ubr5 – Ubiquitin protein ligase E3 component n-recognin 5 in Danio rerio

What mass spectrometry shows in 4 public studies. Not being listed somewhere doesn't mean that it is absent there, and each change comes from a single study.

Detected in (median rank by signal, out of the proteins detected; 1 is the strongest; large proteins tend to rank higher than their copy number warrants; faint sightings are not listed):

embryo	#2500 of 7700 (1 study)
larval trunk	#2600 of 5700 (1 study)
larva	#3700 of 6000 (1 study)
PAC2 cells	#4400 of 6400 (1 study)